## Caenorhabditis elegans CELE_H35B03.1 (START domain-containing protein) [Q9TYZ4]

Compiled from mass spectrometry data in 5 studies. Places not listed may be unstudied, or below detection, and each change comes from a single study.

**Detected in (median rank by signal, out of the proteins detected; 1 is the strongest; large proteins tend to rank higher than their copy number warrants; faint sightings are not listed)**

• young adult	rank 2600 of 5400 (1 study)
• whole animal	rank 3500 of 6000 (1 study)

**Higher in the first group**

• day 6 vs day 0, wild type — insoluble protein aggregates from Caenorhabditis elegans — 1.8x (n=3)
• adult day 12 vs adult day 2, both control RNAi — whole adult Caenorhabditis elegans worms fed E. coli HT115 — 1.5x (n=5)

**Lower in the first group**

• added Sip1 vs no added chaperone — soluble fraction of lysate from non-synchronized hsp-17 deletion Caenorhabditis elegans heated at 37 °C — 1.5x (n=4)

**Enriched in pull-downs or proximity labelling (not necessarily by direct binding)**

• UFD-3 TurboID pull-down vs no TurboID control — streptavidin pull-downs from Caenorhabditis elegans worms — 38x (n=3)
• Sip1 pull-down vs pre-immune serum control, at 37 °C — antiserum co-immunoprecipitations from lysate of mixed-stage Caenorhabditis elegans worms — 2.9x (n=3)
• Hsp16.2 pull-down vs pre-immune serum control, at 37 °C — antiserum co-immunoprecipitations from lysate of mixed-stage Caenorhabditis elegans worms — 3.3x (n=3)